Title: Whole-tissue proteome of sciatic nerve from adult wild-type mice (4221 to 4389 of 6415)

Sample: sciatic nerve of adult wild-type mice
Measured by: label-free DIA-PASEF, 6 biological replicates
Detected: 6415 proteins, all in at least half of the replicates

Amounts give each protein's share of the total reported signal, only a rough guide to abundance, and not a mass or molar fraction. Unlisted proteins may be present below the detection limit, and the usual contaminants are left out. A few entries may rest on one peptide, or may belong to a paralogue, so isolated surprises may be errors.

{"rank": 4221, "gene": "Jsrp1", "abundance (ppm)": 18, "found_in": "5/6"}
{"rank": 4222, "gene": "Vps35l", "abundance (ppm)": 18, "found_in": "6/6"}
{"rank": 4223, "gene": "Cdk17", "abundance (ppm)": 18, "found_in": "6/6"}
{"rank": 4224, "gene": "Nit1", "abundance (ppm)": 18, "found_in": "6/6"}
{"rank": 4225, "gene": "Herc2", "abundance (ppm)": 18, "found_in": "4/6"}
{"rank": 4226, "gene": "Nup35", "abundance (ppm)": 18, "found_in": "6/6"}
{"rank": 4227, "gene": "Ston2", "abundance (ppm)": 18, "found_in": "6/6"}
{"rank": 4228, "gene": "Rabgap1l", "abundance (ppm)": 18, "found_in": "6/6"}
{"rank": 4229, "gene": "Ovca2", "abundance (ppm)": 18, "found_in": "6/6"}
{"rank": 4230, "gene": "Rundc3a", "abundance (ppm)": 18, "found_in": "6/6"}
{"rank": 4231, "gene": "Lrrc40", "abundance (ppm)": 18, "found_in": "6/6"}
{"rank": 4232, "gene": "Fbxo3", "abundance (ppm)": 18, "found_in": "6/6"}
{"rank": 4233, "gene": "Pycard", "abundance (ppm)": 18, "found_in": "6/6"}
{"rank": 4234, "gene": "Gopc", "abundance (ppm)": 18, "found_in": "6/6"}
{"rank": 4235, "gene": "Casp6", "abundance (ppm)": 18, "found_in": "6/6"}
{"rank": 4236, "gene": "Fzd2/Fzd7", "abundance (ppm)": 18, "found_in": "6/6"}
{"rank": 4237, "gene": "Smad1", "abundance (ppm)": 18, "found_in": "6/6"}
{"rank": 4238, "gene": "Tbc1d23", "abundance (ppm)": 18, "found_in": "6/6"}
{"rank": 4239, "gene": "Ephb6", "abundance (ppm)": 18, "found_in": "6/6"}
{"rank": 4240, "gene": "Arhgap18", "abundance (ppm)": 18, "found_in": "6/6"}
{"rank": 4241, "gene": "Thumpd3", "abundance (ppm)": 18, "found_in": "6/6"}
{"rank": 4242, "gene": "Plod3", "abundance (ppm)": 18, "found_in": "6/6"}
{"rank": 4243, "gene": "Col2a1", "abundance (ppm)": 18, "found_in": "5/6"}
{"rank": 4244, "gene": "Tapbp", "abundance (ppm)": 18, "found_in": "6/6"}
{"rank": 4245, "gene": "Cdh11", "abundance (ppm)": 18, "found_in": "6/6"}
{"rank": 4246, "gene": "Rapgef2", "abundance (ppm)": 18, "found_in": "6/6"}
{"rank": 4247, "gene": "Tspan6", "abundance (ppm)": 18, "found_in": "5/6"}
{"rank": 4248, "gene": "Nelfe", "abundance (ppm)": 18, "found_in": "6/6"}
{"rank": 4249, "gene": "Bnip1", "abundance (ppm)": 18, "found_in": "6/6"}
{"rank": 4250, "gene": "Smco3", "abundance (ppm)": 18, "found_in": "6/6"}
{"rank": 4251, "gene": "Tbc1d24", "abundance (ppm)": 18, "found_in": "6/6"}
{"rank": 4252, "gene": "Nrp1", "abundance (ppm)": 18, "found_in": "6/6"}
{"rank": 4253, "gene": "Aimp2", "abundance (ppm)": 18, "found_in": "6/6"}
{"rank": 4254, "gene": "Chtop", "abundance (ppm)": 18, "found_in": "3/6"}
{"rank": 4255, "gene": "Ankrd17", "abundance (ppm)": 18, "found_in": "6/6"}
{"rank": 4256, "gene": "Tcerg1", "abundance (ppm)": 18, "found_in": "6/6"}
{"rank": 4257, "gene": "Mrpl16", "abundance (ppm)": 18, "found_in": "6/6"}
{"rank": 4258, "gene": "Il16", "abundance (ppm)": 18, "found_in": "6/6"}
{"rank": 4259, "gene": "Ncbp1", "abundance (ppm)": 18, "found_in": "6/6"}
{"rank": 4260, "gene": "Saraf", "abundance (ppm)": 18, "found_in": "6/6"}
{"rank": 4261, "gene": "Ntm", "abundance (ppm)": 18, "found_in": "6/6"}
{"rank": 4262, "gene": "Prrt2", "abundance (ppm)": 18, "found_in": "6/6"}
{"rank": 4263, "gene": "Jcad", "abundance (ppm)": 18, "found_in": "6/6"}
{"rank": 4264, "gene": "Tmem263", "abundance (ppm)": 18, "found_in": "6/6"}
{"rank": 4265, "gene": "Cyth1", "abundance (ppm)": 18, "found_in": "6/6"}
{"rank": 4266, "gene": "Avl9", "abundance (ppm)": 18, "found_in": "6/6"}
{"rank": 4267, "gene": "Ubr2", "abundance (ppm)": 18, "found_in": "6/6"}
{"rank": 4268, "gene": "Efr3b", "abundance (ppm)": 17, "found_in": "6/6"}
{"rank": 4269, "gene": "Mrpl12", "abundance (ppm)": 17, "found_in": "6/6"}
{"rank": 4270, "gene": "Txnrd3", "abundance (ppm)": 17, "found_in": "6/6"}
{"rank": 4271, "gene": "Cisd3", "abundance (ppm)": 17, "found_in": "6/6"}
{"rank": 4272, "gene": "Wwp2", "abundance (ppm)": 17, "found_in": "6/6"}
{"rank": 4273, "gene": "Tbc1d10a", "abundance (ppm)": 17, "found_in": "6/6"}
{"rank": 4274, "gene": "Ehbp1l1", "abundance (ppm)": 17, "found_in": "6/6"}
{"rank": 4275, "gene": "Reep2", "abundance (ppm)": 17, "found_in": "6/6"}
{"rank": 4276, "gene": "Trim47", "abundance (ppm)": 17, "found_in": "6/6"}
{"rank": 4277, "gene": "Lsm14a", "abundance (ppm)": 17, "found_in": "6/6"}
{"rank": 4278, "gene": "Pfdn1", "abundance (ppm)": 17, "found_in": "6/6"}
{"rank": 4279, "gene": "P2ry12", "abundance (ppm)": 17, "found_in": "6/6"}
{"rank": 4280, "gene": "Elp1", "abundance (ppm)": 17, "found_in": "6/6"}
{"rank": 4281, "gene": "Sms", "abundance (ppm)": 17, "found_in": "6/6"}
{"rank": 4282, "gene": "Ptpmt1", "abundance (ppm)": 17, "found_in": "6/6"}
{"rank": 4283, "gene": "Ghdc", "abundance (ppm)": 17, "found_in": "6/6"}
{"rank": 4284, "gene": "Mrps22", "abundance (ppm)": 17, "found_in": "6/6"}
{"rank": 4285, "gene": "Atxn7l3b", "abundance (ppm)": 17, "found_in": "6/6"}
{"rank": 4286, "gene": "Ptdss2", "abundance (ppm)": 17, "found_in": "6/6"}
{"rank": 4287, "gene": "Csdc2", "abundance (ppm)": 17, "found_in": "5/6"}
{"rank": 4288, "gene": "Polr2e", "abundance (ppm)": 17, "found_in": "6/6"}
{"rank": 4289, "gene": "Trim36", "abundance (ppm)": 17, "found_in": "6/6"}
{"rank": 4290, "gene": "Rbm25", "abundance (ppm)": 17, "found_in": "6/6"}
{"rank": 4291, "gene": "Srsf6", "abundance (ppm)": 17, "found_in": "6/6"}
{"rank": 4292, "gene": "Tsc2", "abundance (ppm)": 17, "found_in": "6/6"}
{"rank": 4293, "gene": "Dnajc10", "abundance (ppm)": 17, "found_in": "6/6"}
{"rank": 4294, "gene": "Ces2e", "abundance (ppm)": 17, "found_in": "6/6"}
{"rank": 4295, "gene": "Abcb10", "abundance (ppm)": 17, "found_in": "6/6"}
{"rank": 4296, "gene": "Stx16", "abundance (ppm)": 17, "found_in": "6/6"}
{"rank": 4297, "gene": "Borcs6", "abundance (ppm)": 17, "found_in": "6/6"}
{"rank": 4298, "gene": "Letmd1", "abundance (ppm)": 17, "found_in": "6/6"}
{"rank": 4299, "gene": "Atg16l1", "abundance (ppm)": 17, "found_in": "6/6"}
{"rank": 4300, "gene": "Csnk1g1/Csnk1g3", "abundance (ppm)": 17, "found_in": "5/6"}
{"rank": 4301, "gene": "Gga3", "abundance (ppm)": 17, "found_in": "6/6"}
{"rank": 4302, "gene": "Bcl10", "abundance (ppm)": 17, "found_in": "6/6"}
{"rank": 4303, "gene": "Thsd4", "abundance (ppm)": 17, "found_in": "6/6"}
{"rank": 4304, "gene": "Cnnm2", "abundance (ppm)": 17, "found_in": "4/6"}
{"rank": 4305, "gene": "Prkaa2", "abundance (ppm)": 17, "found_in": "6/6"}
{"rank": 4306, "gene": "Pofut1", "abundance (ppm)": 17, "found_in": "6/6"}
{"rank": 4307, "gene": "Ankrd27", "abundance (ppm)": 17, "found_in": "6/6"}
{"rank": 4308, "gene": "Rab2b", "abundance (ppm)": 17, "found_in": "6/6"}
{"rank": 4309, "gene": "Ubr1", "abundance (ppm)": 17, "found_in": "6/6"}
{"rank": 4310, "gene": "Phykpl", "abundance (ppm)": 17, "found_in": "6/6"}
{"rank": 4311, "gene": "Tspan9", "abundance (ppm)": 17, "found_in": "6/6"}
{"rank": 4312, "gene": "Dera", "abundance (ppm)": 17, "found_in": "6/6"}
{"rank": 4313, "gene": "Polr2c", "abundance (ppm)": 17, "found_in": "6/6"}
{"rank": 4314, "gene": "Rwdd4", "abundance (ppm)": 17, "found_in": "5/6"}
{"rank": 4315, "gene": "Adgre5", "abundance (ppm)": 17, "found_in": "6/6"}
{"rank": 4316, "gene": "Htra1", "abundance (ppm)": 17, "found_in": "6/6"}
{"rank": 4317, "gene": "Dpp6", "abundance (ppm)": 17, "found_in": "6/6"}
{"rank": 4318, "gene": "Son", "abundance (ppm)": 17, "found_in": "6/6"}
{"rank": 4319, "gene": "Vps13a", "abundance (ppm)": 17, "found_in": "6/6"}
{"rank": 4320, "gene": "Mrpl9", "abundance (ppm)": 17, "found_in": "6/6"}
{"rank": 4321, "gene": "Lgals3bp", "abundance (ppm)": 17, "found_in": "6/6"}
{"rank": 4322, "gene": "Mfge8", "abundance (ppm)": 17, "found_in": "6/6"}
{"rank": 4323, "gene": "Qtrt1", "abundance (ppm)": 17, "found_in": "6/6"}
{"rank": 4324, "gene": "Shmt1/Shmt2", "abundance (ppm)": 17, "found_in": "5/6"}
{"rank": 4325, "gene": "Enpp3", "abundance (ppm)": 17, "found_in": "6/6"}
{"rank": 4326, "gene": "Vash1", "abundance (ppm)": 17, "found_in": "6/6"}
{"rank": 4327, "gene": "Pam", "abundance (ppm)": 17, "found_in": "6/6"}
{"rank": 4328, "gene": "Cpd", "abundance (ppm)": 17, "found_in": "6/6"}
{"rank": 4329, "gene": "Tubg1", "abundance (ppm)": 17, "found_in": "6/6"}
{"rank": 4330, "gene": "Nudt16l1", "abundance (ppm)": 17, "found_in": "6/6"}
{"rank": 4331, "gene": "Ppp1r3a", "abundance (ppm)": 17, "found_in": "5/6"}
{"rank": 4332, "gene": "Dcaf8", "abundance (ppm)": 17, "found_in": "6/6"}
{"rank": 4333, "gene": "Rab31", "abundance (ppm)": 17, "found_in": "6/6"}
{"rank": 4334, "gene": "Ring1", "abundance (ppm)": 17, "found_in": "6/6"}
{"rank": 4335, "gene": "Arl1", "abundance (ppm)": 17, "found_in": "6/6"}
{"rank": 4336, "gene": "Rbsn", "abundance (ppm)": 17, "found_in": "6/6"}
{"rank": 4337, "gene": "Dnaaf5", "abundance (ppm)": 17, "found_in": "6/6"}
{"rank": 4338, "gene": "Bsdc1", "abundance (ppm)": 17, "found_in": "6/6"}
{"rank": 4339, "gene": "Kif1c", "abundance (ppm)": 17, "found_in": "6/6"}
{"rank": 4340, "gene": "Htatip2", "abundance (ppm)": 17, "found_in": "6/6"}
{"rank": 4341, "gene": "Igfn1", "abundance (ppm)": 17, "found_in": "4/6"}
{"rank": 4342, "gene": "Tacc2", "abundance (ppm)": 17, "found_in": "6/6"}
{"rank": 4343, "gene": "Snrnp40", "abundance (ppm)": 17, "found_in": "6/6"}
{"rank": 4344, "gene": "Tial1", "abundance (ppm)": 17, "found_in": "6/6"}
{"rank": 4345, "gene": "Clpx", "abundance (ppm)": 17, "found_in": "6/6"}
{"rank": 4346, "gene": "Adnp", "abundance (ppm)": 17, "found_in": "6/6"}
{"rank": 4347, "gene": "Akt1s1", "abundance (ppm)": 17, "found_in": "6/6"}
{"rank": 4348, "gene": "Megf9", "abundance (ppm)": 17, "found_in": "5/6"}
{"rank": 4349, "gene": "Slc6a13", "abundance (ppm)": 17, "found_in": "4/6"}
{"rank": 4350, "gene": "Xpnpep3", "abundance (ppm)": 17, "found_in": "6/6"}
{"rank": 4351, "gene": "Pdgfra", "abundance (ppm)": 17, "found_in": "6/6"}
{"rank": 4352, "gene": "Rbm17", "abundance (ppm)": 17, "found_in": "6/6"}
{"rank": 4353, "gene": "Ptprc", "abundance (ppm)": 17, "found_in": "6/6"}
{"rank": 4354, "gene": "Bid", "abundance (ppm)": 17, "found_in": "6/6"}
{"rank": 4355, "gene": "Tars2", "abundance (ppm)": 17, "found_in": "6/6"}
{"rank": 4356, "gene": "Asap2", "abundance (ppm)": 17, "found_in": "6/6"}
{"rank": 4357, "gene": "Sh3bgr", "abundance (ppm)": 17, "found_in": "5/6"}
{"rank": 4358, "gene": "Osbpl5", "abundance (ppm)": 17, "found_in": "6/6"}
{"rank": 4359, "gene": "Fbxo22", "abundance (ppm)": 17, "found_in": "6/6"}
{"rank": 4360, "gene": "Rasa4", "abundance (ppm)": 17, "found_in": "6/6"}
{"rank": 4361, "gene": "Carnmt1", "abundance (ppm)": 17, "found_in": "6/6"}
{"rank": 4362, "gene": "Eif4g3", "abundance (ppm)": 17, "found_in": "6/6"}
{"rank": 4363, "gene": "Ssu72", "abundance (ppm)": 17, "found_in": "6/6"}
{"rank": 4364, "gene": "Ppp2r1b", "abundance (ppm)": 17, "found_in": "6/6"}
{"rank": 4365, "gene": "Meak7", "abundance (ppm)": 17, "found_in": "6/6"}
{"rank": 4366, "gene": "Srsf9", "abundance (ppm)": 17, "found_in": "6/6"}
{"rank": 4367, "gene": "Ralbp1", "abundance (ppm)": 17, "found_in": "6/6"}
{"rank": 4368, "gene": "Banf1", "abundance (ppm)": 17, "found_in": "3/6"}
{"rank": 4369, "gene": "Daglb", "abundance (ppm)": 17, "found_in": "6/6"}
{"rank": 4370, "gene": "Pdk1", "abundance (ppm)": 17, "found_in": "6/6"}
{"rank": 4371, "gene": "Ufsp2", "abundance (ppm)": 17, "found_in": "6/6"}
{"rank": 4372, "gene": "Pbrm1", "abundance (ppm)": 17, "found_in": "6/6"}
{"rank": 4373, "gene": "Jmy", "abundance (ppm)": 17, "found_in": "6/6"}
{"rank": 4374, "gene": "Osbpl2", "abundance (ppm)": 17, "found_in": "6/6"}
{"rank": 4375, "gene": "Calcoco1", "abundance (ppm)": 17, "found_in": "6/6"}
{"rank": 4376, "gene": "Nadk", "abundance (ppm)": 17, "found_in": "6/6"}
{"rank": 4377, "gene": "Sash1", "abundance (ppm)": 17, "found_in": "6/6"}
{"rank": 4378, "gene": "Gng5", "abundance (ppm)": 17, "found_in": "6/6"}
{"rank": 4379, "gene": "Nrp2", "abundance (ppm)": 17, "found_in": "6/6"}
{"rank": 4380, "gene": "Serinc1", "abundance (ppm)": 17, "found_in": "6/6"}
{"rank": 4381, "gene": "Stx17", "abundance (ppm)": 17, "found_in": "6/6"}
{"rank": 4382, "gene": "Akt2", "abundance (ppm)": 17, "found_in": "6/6"}
{"rank": 4383, "gene": "Cd209b", "abundance (ppm)": 17, "found_in": "6/6"}
{"rank": 4384, "gene": "Akap10", "abundance (ppm)": 17, "found_in": "6/6"}
{"rank": 4385, "gene": "GOLGA7B", "abundance (ppm)": 17, "found_in": "6/6"}
{"rank": 4386, "gene": "Pptc7", "abundance (ppm)": 17, "found_in": "6/6"}
{"rank": 4387, "gene": "Gatad2b", "abundance (ppm)": 17, "found_in": "6/6"}
{"rank": 4388, "gene": "Cutc", "abundance (ppm)": 17, "found_in": "6/6"}
{"rank": 4389, "gene": "Tmem123", "abundance (ppm)": 17, "found_in": "6/6"}